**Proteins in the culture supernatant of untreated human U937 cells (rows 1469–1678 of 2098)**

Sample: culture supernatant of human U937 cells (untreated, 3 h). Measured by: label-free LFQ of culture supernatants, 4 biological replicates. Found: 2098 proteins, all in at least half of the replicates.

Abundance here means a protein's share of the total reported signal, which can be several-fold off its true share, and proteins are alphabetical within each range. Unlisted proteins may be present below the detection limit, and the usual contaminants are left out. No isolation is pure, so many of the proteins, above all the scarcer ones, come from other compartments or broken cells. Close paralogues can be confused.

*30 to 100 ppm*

| gene name | protein name | usual location |
| --- | --- | --- |
| GPD1L | Glycerol-3-phosphate dehydrogenase 1-like protein | cytoplasm |

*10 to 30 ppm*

| gene | name | usual location |
| --- | --- | --- |
| AAMDC | Mth938 domain-containing protein | cytoplasm |
| AARSD1 | Alanyl-tRNA editing protein Aarsd1 | cytoplasm |
| ABRAXAS2 | BRISC complex subunit Abraxas 2 | cytoplasm and nucleus |
| ACADM | Medium-chain specific acyl-CoA dehydrogenase, mitochondrial | mitochondrion |
| ACOT13 | Acyl-coenzyme A thioesterase 13 | cytoplasm and cytosol |
| ADA2 | Adenosine deaminase 2 | secreted |
| ADO | 2-aminoethanethiol dioxygenase |  |
| ADRM1 | Proteasomal ubiquitin receptor ADRM1 | cytoplasm and nucleus |
| AGO2 | Protein argonaute-2 | cytoplasm and p-body |
| AKT2 | RAC-beta serine/threonine-protein kinase | cytoplasm and nucleus |
| ANKMY2 | Ankyrin repeat and MYND domain-containing protein 2 | cell projection and cilium |
| ANXA11 | Annexin A11 | cytoplasm and melanosome |
| ANXA4 | Annexin A4 | zymogen granule membrane |
| APOBEC3C | DNA dC->dU-editing enzyme APOBEC-3C | nucleus and cytoplasm |
| APPL1 | DCC-interacting protein 13-alpha | early endosome membrane and nucleus |
| AQR | RNA helicase aquarius | nucleus and nucleoplasm |
| ARFGAP2 | ADP-ribosylation factor GTPase-activating protein 2 | cytoplasm and Golgi |
| ARHGAP15 | Rho GTPase-activating protein 15 | cytoplasm and membrane |
| ARHGAP17 | Rho GTPase-activating protein 17 | membrane and cytoplasm |
| C12orf57 | Protein C10 | cytoplasm |
| C9orf78 | Splicing factor C9orf78 | nucleus and chromosome |
| CASP8 | Caspase-8 | cytoplasm and nucleus |
| CAST | Calpastatin |  |
| CBX5 | Chromobox protein homolog 5 | nucleus and chromosome |
| CCDC9 | Coiled-coil domain-containing protein 9 |  |
| CD2AP | CD2-associated protein | cytoplasm and cytoskeleton |
| CD44 | CD44 antigen | cell membrane and cell projection |
| CD93 | Complement component C1q receptor | cell membrane |
| CDA | Cytidine deaminase |  |
| CDC73 | Parafibromin | nucleus |
| CELF2 | CUGBP Elav-like family member 2 | nucleus and cytoplasm |
| CEP170 | Centrosomal protein of 170 kDa | cytoplasm and cytoskeleton |
| CERT1 | Ceramide transfer protein | cytoplasm and Golgi |
| CHMP4A | Charged multivesicular body protein 4a | cytoplasmic vesicle membrane and late endosome membrane |
| CNPY2 | Protein canopy homolog 2 | endoplasmic reticulum |
| CPNE3 | Copine-3 | nucleus and cytoplasm |
| CPSF1 | Cleavage and polyadenylation specificity factor subunit 1 | nucleus and nucleoplasm |
| CPVL | Probable serine carboxypeptidase CPVL |  |
| CSTF3 | Cleavage stimulation factor subunit 3 | nucleus |
| CUL3 | Cullin-3 | nucleus and Golgi |
| CXorf38 | Uncharacterized protein CXorf38 |  |
| DCAF7 | DDB1- and CUL4-associated factor 7 | cytoplasm and nucleus |
| DCTN4 | Dynactin subunit 4 | cytoplasm and cytoskeleton |
| DDI2 | Protein DDI1 homolog 2 | cytoplasm and cytosol |
| DDX6 | Probable ATP-dependent RNA helicase DDX6 | cytoplasm and p-body |
| DOCK11 | Dedicator of cytokinesis protein 11 |  |
| DOCK2 | Dedicator of cytokinesis protein 2 | endomembrane system and cytoplasm |
| DOK3 | Docking protein 3 | cytoplasm and cell membrane |
| ELMO1 | Engulfment and cell motility protein 1 | cytoplasm and cell membrane |
| ELP1 | Elongator complex protein 1 | cytoplasm and nucleus |
| ELP2 | Elongator complex protein 2 | cytoplasm and nucleus |
| ELP3 | Elongator complex protein 3 | cytoplasm and nucleus |
| EMD | Emerin | nucleus |
| ENO2 | Gamma-enolase | cytoplasm and cell membrane |
| ENY2 | Transcription and mRNA export factor ENY2 | nucleus and nucleoplasm |
| ETHE1 | Persulfide dioxygenase ETHE1, mitochondrial | cytoplasm and nucleus |
| EVL | Ena/VASP-like protein | cytoplasm and cytoskeleton |
| EXOSC2 | Exosome complex component RRP4 | cytoplasm and nucleus |
| EXOSC4 | Exosome complex component RRP41 | cytoplasm and nucleus |
| EXOSC7 | Exosome complex component RRP42 | nucleus and nucleolus |
| FAM136A | Protein FAM136A |  |
| FBXO22 | F-box only protein 22 | cytoplasm and nucleus |
| FCER2 | Low affinity immunoglobulin epsilon Fc receptor | cell membrane and secreted |
| FN3KRP | Ketosamine-3-kinase |  |
| FTO | Alpha-ketoglutarate-dependent dioxygenase FTO | nucleus and cytoplasm |
| GATAD2A | Transcriptional repressor p66-alpha | nucleus and chromosome |
| GCLM | Glutamate--cysteine ligase regulatory subunit |  |
| GGPS1 | Geranylgeranyl pyrophosphate synthase | cytoplasm and perinuclear region |
| GINS2 | DNA replication complex GINS protein PSF2 | nucleus and chromosome |
| GLMN | Glomulin |  |
| GMFB | Glia maturation factor beta |  |
| GMPPA | Mannose-1-phosphate guanylyltransferase regulatory subunit alpha | cytoplasm |
| GNL3 | Guanine nucleotide-binding protein-like 3 | nucleus and nucleolus |
| GNS | N-acetylglucosamine-6-sulfatase | lysosome |
| GOLGA3 | Golgin subfamily A member 3 | cytoplasm and Golgi |
| GORASP2 | Golgi reassembly-stacking protein 2 | Golgi and endoplasmic reticulum |
| GUK1 | Guanylate kinase | photoreceptor inner segment and cytoplasm |
| HADHB | Trifunctional enzyme subunit beta, mitochondrial | mitochondrion and endoplasmic reticulum |
| HAGH | Hydroxyacylglutathione hydrolase, mitochondrial | mitochondrion and cytoplasm |
| HK1 | Hexokinase-1 | mitochondrion and cytoplasm |
| HLA-C | HLA class I histocompatibility antigen, C alpha chain | cell membrane and endoplasmic reticulum |
| HMGA1 | High mobility group protein HMG-I/HMG-Y | nucleus and chromosome |
| HMGB3 | High mobility group protein B3 | nucleus and chromosome |
| HSPA4L | Heat shock 70 kDa protein 4L | cytoplasm and nucleus |
| IDH3A | Isocitrate dehydrogenase [NAD] subunit alpha, mitochondrial | mitochondrion |
| IFT25 | Intraflagellar transport protein 25 homolog | cell projection and cilium |
| IL18 | Interleukin-18 | cytoplasm and cytosol |
| ILKAP | Integrin-linked kinase-associated serine/threonine phosphatase 2C | cytoplasm |
| IMPA2 | Inositol monophosphatase 2 | cytoplasm |
| IRF5 | Interferon regulatory factor 5 | cytoplasm and nucleus |
| KIAA1143 | Uncharacterized protein KIAA1143 |  |
| KIF2C | Kinesin-like protein KIF2C | cytoplasm and cytoskeleton |
| KPNA1 | Importin subunit alpha-5 | cytoplasm and nucleus |
| KYAT3 | Kynurenine--oxoglutarate transaminase 3 |  |
| LAMTOR5 | Ragulator complex protein LAMTOR5 | lysosome and cytoplasm |
| LANCL2 | LanC-like protein 2 | nucleus and cytoplasm |
| LEO1 | RNA polymerase-associated protein LEO1 | nucleus |
| LMAN2 | Vesicular integral-membrane protein VIP36 | endoplasmic reticulum and Golgi |
| LSM4 | U6 snRNA-associated Sm-like protein LSm4 | nucleus |
| MFAP1 | Microfibrillar-associated protein 1 | nucleus |
| MIEN1 | Migration and invasion enhancer 1 | cytoplasm and cytosol |
| MRC2 | C-type mannose receptor 2 | membrane |
| MVD | Diphosphomevalonate decarboxylase | cytoplasm |
| NCBP1 | Nuclear cap-binding protein subunit 1 | nucleus and cytoplasm |
| NCF4 | Neutrophil cytosol factor 4 | cytoplasm and cytosol |
| NCKAP1L | Nck-associated protein 1-like | cell membrane and cytoplasm |
| NECAP2 | Adaptin ear-binding coat-associated protein 2 | cytoplasmic vesicle and clathrin-coated vesicle membrane |
| NIFK | MKI67 FHA domain-interacting nucleolar phosphoprotein | nucleus and nucleolus |
| NOB1 | RNA-binding protein NOB1 | nucleus |
| NR2C2AP | Nuclear receptor 2C2-associated protein | nucleus |
| NTMT1 | N-terminal Xaa-Pro-Lys N-methyltransferase 1 | nucleus |
| NUBP1 | Cytosolic Fe-S cluster assembly factor NUBP1 | cytoplasm and nucleus |
| NUDT15 | Nucleotide triphosphate diphosphatase NUDT15 |  |
| NUF2 | Kinetochore protein Nuf2 | nucleus and chromosome |
| NUP37 | Nucleoporin Nup37 | chromosome and centromere |
| OVCA2 | Esterase OVCA2 |  |
| PALM2AKAP2 | PALM2-AKAP2 fusion protein | apical cell membrane |
| PDE12 | 2',5'-phosphodiesterase 12 | mitochondrion |
| PDLIM5 | PDZ and LIM domain protein 5 | postsynaptic density and presynapse |
| PES1 | Pescadillo homolog | nucleus and nucleolus |
| PGGT1B | Geranylgeranyl transferase type-1 subunit beta |  |
| PIK3AP1 | Phosphoinositide 3-kinase adapter protein 1 | cytoplasm and cell membrane |
| PLCB3 | 1-phosphatidylinositol 4,5-bisphosphate phosphodiesterase beta-3 | cytoplasm and membrane |
| PLEKHF1 | Pleckstrin homology domain-containing family F member 1 | nucleus and cytoplasm |
| PLOD1 | Procollagen-lysine,2-oxoglutarate 5-dioxygenase 1 | rough endoplasmic reticulum membrane |
| PNO1 | RNA-binding protein PNO1 | nucleus and nucleolus |
| POLA1 | DNA polymerase alpha catalytic subunit | nucleus and cytoplasm |
| POLD2 | DNA polymerase delta subunit 2 | nucleus |
| POLR2A | DNA-directed RNA polymerase II subunit RPB1 | nucleus and cytoplasm |
| PPM1F | Protein phosphatase 1F |  |
| PPP1R7 | Protein phosphatase 1 regulatory subunit 7 | nucleus |
| PPP4R3A | Serine/threonine-protein phosphatase 4 regulatory subunit 3A | cytoplasm and cytoskeleton |
| PPT1 | Palmitoyl-protein thioesterase 1 | lysosome and secreted |
| PRKRA | Interferon-inducible double-stranded RNA-dependent protein kinase activator A | cytoplasm and perinuclear region |
| PRRC2A | Protein PRRC2A | cytoplasm and nucleus |
| PSAP | Prosaposin | lysosome and secreted |
| PSIP1 | PC4 and SFRS1-interacting protein | nucleus |
| PUDP | Pseudouridine-5'-phosphatase |  |
| PWP1 | Periodic tryptophan protein 1 homolog | nucleus and nucleolus |
| QNG1 | Queuosine 5'-phosphate N-glycosylase/hydrolase |  |
| QPRT | Nicotinate-nucleotide pyrophosphorylase [carboxylating] |  |
| RAB10 | Ras-related protein Rab-10 | cytoplasmic vesicle membrane and Golgi |
| RAB1B | Ras-related protein Rab-1B | cytoplasm and membrane |
| RAB3GAP1 | Rab3 GTPase-activating protein catalytic subunit | cytoplasm and endoplasmic reticulum |
| RAB6A | Ras-related protein Rab-6A | Golgi and cytoplasmic vesicle |
| RABEP1 | Rab GTPase-binding effector protein 1 | cytoplasm and early endosome |
| RASAL3 | RAS protein activator like-3 | cytoplasm and cell cortex |
| RASSF2 | Ras association domain-containing protein 2 | nucleus and cytoplasm |
| RBBP9 | Serine hydrolase RBBP9 |  |
| RBM14 | RNA-binding protein 14 | nucleus and nucleolus |
| RBM28 | RNA-binding protein 28 | nucleus and nucleolus |
| RCC1 | Regulator of chromosome condensation | nucleus and chromosome |
| RCN1 | Reticulocalbin-1 | endoplasmic reticulum |
| REPS1 | RalBP1-associated Eps domain-containing protein 1 | membrane and clathrin-coated pit |
| RIMOC1 | RAB7A-interacting MON1-CCZ1 complex subunit 1 | cytoplasm and cytosol |
| RNASEH2C | Ribonuclease H2 subunit C | nucleus |
| RNF181 | E3 ubiquitin-protein ligase RNF181 |  |
| RPIA | Ribose-5-phosphate isomerase |  |
| RPS6KA1 | Ribosomal protein S6 kinase alpha-1 | nucleus and cytoplasm |
| RRM2 | Ribonucleoside-diphosphate reductase subunit M2 | cytoplasm and nucleus |
| RRP12 | RRP12-like protein | nucleus and nucleolus |
| RRP9 | U3 small nucleolar RNA-interacting protein 2 | nucleus and nucleolus |
| SAFB2 | Scaffold attachment factor B2 | cytoplasm and nucleus |
| SEC23IP | SEC23-interacting protein | cytoplasmic vesicle and copii-coated vesicle membrane |
| SEPHS1 | Selenide, water dikinase 1 | cell membrane and nucleus |
| SEPTIN9 | Septin-9 | cytoplasm and cytoskeleton |
| SLC1A5 | Neutral amino acid transporter B(0) | cell membrane and melanosome |
| SMAP | Small acidic protein |  |
| SMARCE1 | SWI/SNF-related matrix-associated actin-dependent regulator of chromatin subfamily E member 1 | nucleus |
| SMU1 | WD40 repeat-containing protein SMU1 | cytoplasm and nucleus |
| SNRPE | Small nuclear ribonucleoprotein E | cytoplasm and cytosol |
| SNTB1 | Beta-1-syntrophin | cell membrane and sarcolemma |
| SNUPN | Snurportin-1 | nucleus and cytoplasm |
| SNX6 | Sorting nexin-6 | early endosome and early endosome membrane |
| SPN | Leukosialin | membrane and cell projection |
| STK24 | Serine/threonine-protein kinase 24 | cytoplasm and nucleus |
| STK38 | Serine/threonine-protein kinase 38 | nucleus and cytoplasm |
| STOM | Stomatin | cell membrane and cytoplasm |
| STX7 | Syntaxin-7 | early endosome membrane |
| STXBP2 | Syntaxin-binding protein 2 |  |
| SUCLG1 | Succinate--CoA ligase [ADP/GDP-forming] subunit alpha, mitochondrial | mitochondrion |
| SUMF2 | Inactive C-alpha-formylglycine-generating enzyme 2 | endoplasmic reticulum |
| SUPT5H | Transcription elongation factor SPT5 | nucleus |
| TBC1D15 | TBC1 domain family member 15 | cytoplasm |
| TBCC | Tubulin-specific chaperone C | cytoplasm |
| TCERG1 | Transcription elongation regulator 1 | nucleus |
| THOC7 | THO complex subunit 7 | cytoplasm and nucleus |
| THUMPD1 | THUMP domain-containing protein 1 |  |
| TIGAR | Fructose-2,6-bisphosphatase TIGAR | cytoplasm and nucleus |
| TLE3 | Transducin-like enhancer protein 3 | nucleus |
| TRA2A | Transformer-2 protein homolog alpha | nucleus |
| TRMT112 | Multifunctional methyltransferase subunit TRM112-like protein | nucleus and nucleoplasm |
| TTC27 | Tetratricopeptide repeat protein 27 |  |
| TWF1 | Twinfilin-1 | cytoplasm and cytoskeleton |
| UBLCP1 | Ubiquitin-like domain-containing CTD phosphatase 1 | nucleus |
| UCHL5 | Ubiquitin carboxyl-terminal hydrolase isozyme L5 | cytoplasm and nucleus |
| UFD1 | Ubiquitin recognition factor in ER-associated degradation protein 1 | nucleus and cytoplasm |
| UGGT1 | UDP-glucose:glycoprotein glucosyltransferase 1 | endoplasmic reticulum |
| USP19 | Ubiquitin carboxyl-terminal hydrolase 19 | endoplasmic reticulum |
| USP4 | Ubiquitin carboxyl-terminal hydrolase 4 | cytoplasm and nucleus |
| VPS33A | Vacuolar protein sorting-associated protein 33A | cytoplasmic vesicle and late endosome membrane |
| WASF2 | Actin-binding protein WASF2 | cytoplasm and cytoskeleton |
| WBP11 | WW domain-binding protein 11 | nucleus and cytoplasm |
| WDHD1 | WD repeat and HMG-box DNA-binding protein 1 | nucleus and nucleoplasm |
| XYLB | Xylulose kinase |  |
| YTHDF3 | YTH domain-containing family protein 3 | cytoplasm and cytosol |
| ZC3HAV1 | Zinc finger CCCH-type antiviral protein 1 | cytoplasm and nucleus |
| ZFR | Zinc finger RNA-binding protein | nucleus and cytoplasm |
| ZNRD2 | Protein ZNRD2 | cytoplasm |